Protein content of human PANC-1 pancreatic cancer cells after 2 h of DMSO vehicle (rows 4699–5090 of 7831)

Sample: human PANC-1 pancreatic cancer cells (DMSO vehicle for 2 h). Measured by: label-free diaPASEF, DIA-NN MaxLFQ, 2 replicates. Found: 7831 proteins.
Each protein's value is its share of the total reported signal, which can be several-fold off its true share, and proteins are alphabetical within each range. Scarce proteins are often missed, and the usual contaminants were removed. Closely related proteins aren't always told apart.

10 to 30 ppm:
  AARSD1, Alanyl-tRNA editing protein Aarsd1
  ACBD5, Acyl-CoA-binding domain-containing protein 5
  ACD, Adrenocortical dysplasia protein homolog
  ACSF3, Malonate--CoA ligase ACSF3, mitochondrial
  ACTR5, Actin-related protein 5
  ADCY9, Adenylate cyclase type 9
  ADD3, Gamma-adducin
  ADPRH, ADP-ribosylhydrolase ARH1
  AFTPH, Aftiphilin
  AGRN, Agrin
  AIFM2, Ferroptosis suppressor protein 1
  AJUBA, LIM domain-containing protein ajuba
  ALKBH8, tRNA (carboxymethyluridine(34)-5-O)-methyltransferase ALKBH8
  ALS2, Alsin
  ANAPC5, Anaphase-promoting complex subunit 5
  ANKRD17, Ankyrin repeat domain-containing protein 17
  AP4S1, AP-4 complex subunit sigma-1
  APBA3, Amyloid-beta A4 precursor protein-binding family A member 3
  APPL2, DCC-interacting protein 13-beta
  ARAF, Serine/threonine-protein kinase A-Raf
  ARHGAP12, Rho GTPase-activating protein 12
  ARHGAP45, Rho GTPase-activating protein 45
  ARHGEF10, Rho guanine nucleotide exchange factor 10
  ARHGEF28, Rho guanine nucleotide exchange factor 28
  ARHGEF5, Rho guanine nucleotide exchange factor 5
  ARHGEF6, Rho guanine nucleotide exchange factor 6
  ARID1B, AT-rich interactive domain-containing protein 1B
  ARL8A, ADP-ribosylation factor-like protein 8A
  ASF1B, Histone chaperone ASF1B
  ATF2, Cyclic AMP-dependent transcription factor ATF-2
  ATF7, Cyclic AMP-dependent transcription factor ATF-7
  ATG101, Autophagy-related protein 101
  ATP6V0A2, V-type proton ATPase 116 kDa subunit a 2
  ATRAID, All-trans retinoic acid-induced differentiation factor
  AVEN, Cell death regulator Aven
  B3GAT3, Galactosylgalactosylxylosylprotein 3-beta-glucuronosyltransferase 3
  BAD, Bcl2-associated agonist of cell death
  BAZ2A, Bromodomain adjacent to zinc finger domain protein 2A
  BCAR3, Breast cancer anti-estrogen resistance protein 3
  BIRC2, Baculoviral IAP repeat-containing protein 2
  BOD1, Biorientation of chromosomes in cell division protein 1
  BORCS5, BLOC-1-related complex subunit 5
  BORCS8, BLOC-1-related complex subunit 8
  BRAP, BRCA1-associated protein
  C1D, Nuclear nucleic acid-binding protein C1D
  C2orf76, UPF0538 protein C2orf76
  C5orf24, UPF0461 protein C5orf24
  CA13, Carbonic anhydrase 13
  CASK, Peripheral plasma membrane protein CASK
  CASKIN2, Caskin-2
  CASP6, Caspase-6
  CBLL1, E3 ubiquitin-protein ligase Hakai
  CBX4, E3 SUMO-protein ligase CBX4
  CC2D1A, Coiled-coil and C2 domain-containing protein 1A
  CCDC134, Coiled-coil domain-containing protein 134
  CCDC88C, Protein Daple
  CCDC97, Coiled-coil domain-containing protein 97
  CCM2, Cerebral cavernous malformations 2 protein
  CCNT1, Cyclin-T1
  CD109, CD109 antigen
  CDAN1, Codanin-1
  CDC7, Cell division cycle 7-related protein kinase
  CDCA7, Cell division cycle-associated protein 7
  CEBPB, CCAAT/enhancer-binding protein beta
  CENPT, Centromere protein T
  CEP350, Centrosome-associated protein 350
  CHCHD10, Coiled-coil-helix-coiled-coil-helix domain-containing protein 10, mitochondrial
  CHD8, Chromodomain-helicase-DNA-binding protein 8
  CHUK, Inhibitor of nuclear factor kappa-B kinase subunit alpha
  CHURC1, Protein Churchill
  CIB1, Calcium and integrin-binding protein 1
  CKMT1A, Creatine kinase U-type, mitochondrial
  COL11A1, Collagen alpha-1(XI) chain
  COL5A2, Collagen alpha-2(V) chain
  COPRS, Coordinator of PRMT5 and differentiation stimulator
  COQ5, 2-methoxy-6-polyprenyl-1,4-benzoquinol methylase, mitochondrial
  COQ9, Ubiquinone biosynthesis protein COQ9, mitochondrial
  CRIM1, Cysteine-rich motor neuron 1 protein
  CSPP1, Centrosome and spindle pole-associated protein 1
  CTNNAL1, Alpha-catulin
  CUEDC2, CUE domain-containing protein 2
  CYP20A1, Cytochrome P450 20A1
  CYTH2, Cytohesin-2
  DERA, Deoxyribose-phosphate aldolase
  DGCR8, Microprocessor complex subunit DGCR8
  DHRS7B, Dehydrogenase/reductase SDR family member 7B
  DHX8, ATP-dependent RNA helicase DHX8
  DLG5, Disks large homolog 5
  DPH6, Diphthine--ammonia ligase
  DSTYK, Dual serine/threonine and tyrosine protein kinase
  DTD1, D-aminoacyl-tRNA deacylase 1
  DTX3L, E3 ubiquitin-protein ligase DTX3L
  DVL1, Segment polarity protein dishevelled homolog DVL-1
  DYRK1A, Dual specificity tyrosine-phosphorylation-regulated kinase 1A
  EDRF1, Erythroid differentiation-related factor 1
  EEF1AKMT4, EEF1A lysine methyltransferase 4
  EHD3, EH domain-containing protein 3
  EHMT1, Histone-lysine N-methyltransferase EHMT1
  EIF4ENIF1, Eukaryotic translation initiation factor 4E transporter
  EML3, Echinoderm microtubule-associated protein-like 3
  ENO3, Beta-enolase
  EP400, E1A-binding protein p400
  ERAP2, Endoplasmic reticulum aminopeptidase 2
  ERI1, 3'-5' exoribonuclease 1
  ERLIN2, Erlin-2
  ESS2, Splicing factor ESS-2 homolog
  EXOC6B, Exocyst complex component 6B
  EXOG, Nuclease EXOG, mitochondrial
  F2RL1, Proteinase-activated receptor 2
  F8A1, 40-kDa huntingtin-associated protein
  FAM241B, Protein FAM241B
  FAM32A, Protein FAM32A
  FAM53C, Protein FAM53C
  FARP1, FERM, ARHGEF and pleckstrin domain-containing protein 1
  FBXO28, F-box only protein 28
  FBXO6, F-box only protein 6
  FHL1, Four and a half LIM domains protein 1
  FHL3, Four and a half LIM domains protein 3
  FNDC3A, Fibronectin type-III domain-containing protein 3A
  FNTA, Protein farnesyltransferase/geranylgeranyltransferase type-1 subunit alpha
  GATB, Glutamyl-tRNA(Gln) amidotransferase subunit B, mitochondrial
  GCA, Grancalcin
  GINS2, DNA replication complex GINS protein PSF2
  GNAQ, Guanine nucleotide-binding protein G(q) subunit alpha
  GOLGA1, Golgin subfamily A member 1
  GPAA1, GPI-anchor transamidase component GPAA1
  GPAT4, Glycerol-3-phosphate acyltransferase 4
  GPATCH11, G patch domain-containing protein 11
  GPR107, Protein GPR107
  GPRC5C, G-protein coupled receptor family C group 5 member C
  GPX7, Glutathione peroxidase 7
  GRB10, Growth factor receptor-bound protein 10
  GSDMD, Gasdermin-D
  GTF2H3, General transcription factor IIH subunit 3
  GTF2IRD2, General transcription factor II-I repeat domain-containing protein 2A
  GTPBP6, Putative GTP-binding protein 6
  HAUS6, HAUS augmin-like complex subunit 6
  HAUS7, HAUS augmin-like complex subunit 7
  HDAC7, Histone deacetylase 7
  HECTD3, E3 ubiquitin-protein ligase HECTD3
  HMGXB4, HMG domain-containing protein 4
  HOMER3, Homer protein homolog 3
  HOXC10, Homeobox protein Hox-C10
  HSD17B7, 3-keto-steroid reductase/17-beta-hydroxysteroid dehydrogenase 7
  HYCC1, Hyccin
  IBTK, Inhibitor of Bruton tyrosine kinase
  ICE2, Little elongation complex subunit 2
  IFITM2, Interferon-induced transmembrane protein 2
  IFRD2, Interferon-related developmental regulator 2
  IFT22, Intraflagellar transport protein 22 homolog
  ING2, Inhibitor of growth protein 2
  ING5, Inhibitor of growth protein 5
  INO80C, INO80 complex subunit C
  INTS9, Integrator complex subunit 9
  IREB2, Iron-responsive element-binding protein 2
  ISCA2, Iron-sulfur cluster assembly 2 homolog, mitochondrial
  ITSN1, Intersectin-1
  JMJD1C, Probable JmjC domain-containing histone demethylation protein 2C
  KCTD21, BTB/POZ domain-containing protein KCTD21
  KDM5A, Lysine-specific demethylase 5A
  KHDC4, KH homology domain-containing protein 4
  KIAA0319L, Dyslexia-associated protein KIAA0319-like protein
  KIF14, Kinesin-like protein KIF14
  KIF1B, Kinesin-like protein KIF1B
  KIN, DNA/RNA-binding protein KIN17
  KMT2D, Histone-lysine N-methyltransferase 2D
  KTI12, Protein KTI12 homolog
  LDAH, Lipid droplet-associated hydrolase
  LIMD2, LIM domain-containing protein 2
  LMF1, Lipase maturation factor 1
  LMF2, Lipase maturation factor 2
  LPCAT4, Lysophospholipid acyltransferase LPCAT4
  LRRC8C, Volume-regulated anion channel subunit LRRC8C
  LSR, Lipolysis-stimulated lipoprotein receptor
  LYRM7, Complex III assembly factor LYRM7
  MAEA, E3 ubiquitin-protein transferase MAEA
  MAFK, Transcription factor MafK
  MAZ, Myc-associated zinc finger protein
  MCAM, Cell surface glycoprotein MUC18
  MCM10, Protein MCM10 homolog
  MEAF6, Chromatin modification-related protein MEAF6
  MED1, Mediator of RNA polymerase II transcription subunit 1
  MED22, Mediator of RNA polymerase II transcription subunit 22
  MED24, Mediator of RNA polymerase II transcription subunit 24
  MGA, MAX gene-associated protein
  MICB, MHC class I polypeptide-related sequence B
  MIOS, GATOR2 complex protein MIOS
  MMS22L, Protein MMS22-like
  MRPL32, Large ribosomal subunit protein bL32m
  MRTFA, Myocardin-related transcription factor A
  MSL1, Male-specific lethal 1 homolog
  MTA3, Metastasis-associated protein MTA3
  MTERF4, Transcription termination factor 4, mitochondrial
  MTM1, Myotubularin
  MTMR6, Phosphatidylinositol-3,5-bisphosphate 3-phosphatase MTMR6
  MTNAP1, Mitochondrial nucleoid-associated protein 1
  MTR, Methionine synthase
  MX2, Interferon-induced GTP-binding protein Mx2
  MYCBP2, E3 ubiquitin-protein ligase MYCBP2
  MYD88, Myeloid differentiation primary response protein MyD88
  MYL6B, Myosin light chain 6B
  MYO10, Unconventional myosin-X
  NABP2, SOSS complex subunit B1
  NADSYN1, Glutamine-dependent NAD(+) synthetase
  NANP, N-acylneuraminate-9-phosphatase
  NCOA3, Nuclear receptor coactivator 3
  NCOR1, Nuclear receptor corepressor 1
  NDUFAF5, Arginine-hydroxylase NDUFAF5, mitochondrial
  NEK9, Serine/threonine-protein kinase Nek9
  NFX1, Transcriptional repressor NF-X1
  NGLY1, Peptide-N(4)-(N-acetyl-beta-glucosaminyl)asparagine amidase
  NIPBL, Nipped-B-like protein
  NOA1, Nitric oxide-associated protein 1
  NTAN1, Protein N-terminal asparagine amidohydrolase
  NUDT15, Nucleotide triphosphate diphosphatase NUDT15
  NUFIP1, FMR1-interacting protein NUFIP1
  NXT1, NTF2-related export protein 1
  OGFOD2, 2-oxoglutarate and iron-dependent oxygenase domain-containing protein 2
  ORC1, Origin recognition complex subunit 1
  OSBPL10, Oxysterol-binding protein-related protein 10
  OTUD7B, OTU domain-containing protein 7B
  P3H3, Prolyl 3-hydroxylase 3
  P3H4, Endoplasmic reticulum protein SC65
  PACSIN3, Protein kinase C and casein kinase substrate in neurons protein 3
  PALM2AKAP2, PALM2-AKAP2 fusion protein
  PARD3, Partitioning defective 3 homolog
  PAXIP1, PAX-interacting protein 1
  PBXIP1, Pre-B-cell leukemia transcription factor-interacting protein 1
  PCCA, Propionyl-CoA carboxylase alpha chain, mitochondrial
  PCF11, Pre-mRNA cleavage complex 2 protein Pcf11
  PCM1, Pericentriolar material 1 protein
  PDE3B, cGMP-inhibited 3',5'-cyclic phosphodiesterase 3B
  PDSS2, All trans-polyprenyl-diphosphate synthase PDSS2
  PEX13, Peroxisomal membrane protein PEX13
  PFKFB3, 6-phosphofructo-2-kinase/fructose-2,6-bisphosphatase 3
  PHC2, Polyhomeotic-like protein 2
  PHIP, PH-interacting protein
  PHKA1, Phosphorylase b kinase regulatory subunit alpha, skeletal muscle isoform
  PHKB, Phosphorylase b kinase regulatory subunit beta
  PHYH, Phytanoyl-CoA dioxygenase, peroxisomal
  PIK3C3, Phosphatidylinositol 3-kinase catalytic subunit type 3
  PIK3CA, Phosphatidylinositol 4,5-bisphosphate 3-kinase catalytic subunit alpha isoform
  PISD, Phosphatidylserine decarboxylase proenzyme, mitochondrial
  PKD2, Polycystin-2
  PKMYT1, Membrane-associated tyrosine- and threonine-specific cdc2-inhibitory kinase
  PKP4, Plakophilin-4
  PLEKHA1, Pleckstrin homology domain-containing family A member 1
  PLEKHG3, Pleckstrin homology domain-containing family G member 3
  PLXNA1, Plexin-A1
  PM20D2, Xaa-Arg dipeptidase
  PNKP, Bifunctional polynucleotide phosphatase/kinase
  POLR3E, DNA-directed RNA polymerase III subunit RPC5
  POTEJ, POTE ankyrin domain family member J
  PPP2R5A, Serine/threonine-protein phosphatase 2A 56 kDa regulatory subunit alpha isoform
  PRAG1, Inactive tyrosine-protein kinase PRAG1
  PRR14, Proline-rich protein 14
  PTDSS1, Phosphatidylserine synthase 1
  PTPN2, Tyrosine-protein phosphatase non-receptor type 2
  PTTG1, Securin
  PXK, PX domain-containing protein kinase-like protein
  RAB40C, Ras-related protein Rab-40C
  RAB4B, Ras-related protein Rab-4B
  RABEP1, Rab GTPase-binding effector protein 1
  RABL2A, Rab-like protein 2A
  RAD1, Cell cycle checkpoint protein RAD1
  RASSF7, Ras association domain-containing protein 7
  RB1CC1, RB1-inducible coiled-coil protein 1
  RBBP8, DNA endonuclease RBBP8
  RBFA, Putative ribosome-binding factor A, mitochondrial
  RBKS, Ribokinase
  RBM15B, Putative RNA-binding protein 15B
  RELL1, RELT-like protein 1
  RERE, Arginine-glutamic acid dipeptide repeats protein
  RETSAT, All-trans-retinol 13,14-reductase
  RFT1, Man(5)GlcNAc(2)-PP-dolichol translocation protein RFT1
  RGS20, Regulator of G-protein signaling 20
  RHOB, Rho-related GTP-binding protein RhoB
  RILPL1, RILP-like protein 1
  RIMOC1, RAB7A-interacting MON1-CCZ1 complex subunit 1
  RIOX1, Ribosomal oxygenase 1
  RIPK2, Receptor-interacting serine/threonine-protein kinase 2
  RIPOR1, Rho family-interacting cell polarization regulator 1
  RMC1, Regulator of MON1-CCZ1 complex
  RMND5A, E3 ubiquitin-protein transferase RMND5A
  RNF25, E3 ubiquitin-protein ligase RNF25
  RNPC3, RNA-binding region-containing protein 3
  ROBO1, Roundabout homolog 1
  RPP40, Ribonuclease P protein subunit p40
  RPS6KB1, Ribosomal protein S6 kinase beta-1
  RRM2B, Ribonucleoside-diphosphate reductase subunit M2 B
  SFT2D3, Vesicle transport protein SFT2C
  SH2D4A, SH2 domain-containing protein 4A
  SHARPIN, Sharpin
  SHPK, Sedoheptulokinase
  SKA1, SKA complex subunit 1
  SLC25A29, Mitochondrial basic amino acids transporter
  SLC35A2, UDP-galactose translocator
  SLC35E1, Solute carrier family 35 member E1
  SLC35F6, Solute carrier family 35 member F6
  SLC35G2, Solute carrier family 35 member G2
  SLC38A10, Solute carrier family 38 member 10
  SLC39A14, Metal cation symporter ZIP14
  SLC9A6, Sodium/hydrogen exchanger 6
  SLFN13, Schlafen family member 13
  SLMAP, Sarcolemmal membrane-associated protein
  SMAD2, Mothers against decapentaplegic homolog 2
  SMG7, Nonsense-mediated mRNA decay factor SMG7
  SMIM1, Small integral membrane protein 1
  SMPD4, Sphingomyelin phosphodiesterase 4
  SNX14, Sorting nexin-14
  SP1, Transcription factor Sp1
  SPEN, Msx2-interacting protein
  SRC, Proto-oncogene tyrosine-protein kinase Src
  SRGAP1, SLIT-ROBO Rho GTPase-activating protein 1
  STAG1, Cohesin subunit SA-1
  STAT5A, Signal transducer and activator of transcription 5A
  STK25, Serine/threonine-protein kinase 25
  STRIP1, Striatin-interacting protein 1
  STXBP4, Syntaxin-binding protein 4
  SURF1, Surfeit locus protein 1
  SURF2, Surfeit locus protein 2
  TAF2, Transcription initiation factor TFIID subunit 2
  TAF4, Transcription initiation factor TFIID subunit 4
  TAF6L, TAF6-like RNA polymerase II p300/CBP-associated factor-associated factor 65 kDa subunit 6L
  TANC1, Protein TANC1
  TARS2, Threonine--tRNA ligase, mitochondrial
  TBC1D2B, TBC1 domain family member 2B
  TBC1D9B, TBC1 domain family member 9B
  TCF12, Transcription factor 12
  TDP1, Tyrosyl-DNA phosphodiesterase 1
  TDP2, Tyrosyl-DNA phosphodiesterase 2
  TEAD1, Transcriptional enhancer factor TEF-1
  TEFM, Transcription elongation factor, mitochondrial
  TERF2, Telomeric repeat-binding factor 2
  TFAP4, Transcription factor AP-4
  TFE3, Transcription factor E3
  TGS1, Trimethylguanosine synthase
  THBS3, Thrombospondin-3
  TIPIN, TIMELESS-interacting protein
  TLK2, Serine/threonine-protein kinase tousled-like 2
  TLN2, Talin-2
  TMED2, Transmembrane emp24 domain-containing protein 2
  TMEM263, Transmembrane protein 263
  TMEM68, DGAT1/2-independent enzyme synthesizing storage lipids
  TMEM87B, Transmembrane protein 87B
  TNPO2, Transportin-2
  TNRC6B, Trinucleotide repeat-containing gene 6B protein
  TRAFD1, TRAF-type zinc finger domain-containing protein 1
  TRAPPC5, Trafficking protein particle complex subunit 5
  TRIM32, E3 ubiquitin-protein ligase TRIM32
  TRIM59, Tripartite motif-containing protein 59
  TRIM65, E3 ubiquitin-protein ligase TRIM65
  TRMT61B, tRNA (adenine(58)-N(1))-methyltransferase, mitochondrial
  TRPT1, tRNA 2'-phosphotransferase 1
  TSTD1, Thiosulfate:glutathione sulfurtransferase
  TTF2, Transcription termination factor 2
  TTL, Tubulin--tyrosine ligase
  TUBGCP4, Gamma-tubulin complex component 4
  TUFT1, Tuftelin
  TUSC2, Tumor suppressor candidate 2
  TXNDC11, Thioredoxin domain-containing protein 11
  TYSND1, Peroxisomal leader peptide-processing protease
  TYW3, tRNA wybutosine-synthesizing protein 3 homolog
  UBAC2, Ubiquitin-associated domain-containing protein 2
  UBIAD1, UbiA prenyltransferase domain-containing protein 1
  UBR2, E3 ubiquitin-protein ligase UBR2
  UBR3, E3 ubiquitin-protein ligase UBR3
  UMAD1, UBAP1-MVB12-associated (UMA)-domain containing protein 1
  UQCR10, Cytochrome b-c1 complex subunit 9
  URB1, Nucleolar pre-ribosomal-associated protein 1
  USP16, Ubiquitin carboxyl-terminal hydrolase 16
  VAMP5, Vesicle-associated membrane protein 5
  VPS37C, Vacuolar protein sorting-associated protein 37C
  VWA8, von Willebrand factor A domain-containing protein 8
  WAC, WW domain-containing adapter protein with coiled-coil
  WDR73, Integrator complex assembly factor WDR73
  WDR76, WD repeat-containing protein 76
  WDR89, WD repeat-containing protein 89
  WDSUB1, WD repeat, SAM and U-box domain-containing protein 1
  XPO4, Exportin-4
  YIF1A, Protein YIF1A
  YIF1B, Protein YIF1B
  YTHDC2, 3'-5' RNA helicase YTHDC2
  ZBTB8OS, Protein archease
  ZC3H8, Zinc finger CCCH domain-containing protein 8
  ZMIZ2, Zinc finger MIZ domain-containing protein 2
  ZNF143, Zinc finger protein 143
  ZNF316, Zinc finger protein 316
  ZNF330, Zinc finger protein 330
  ZNF579, Zinc finger protein 579
  ZNF787, Zinc finger protein 787
  ZZEF1, Zinc finger ZZ-type and EF-hand domain-containing protein 1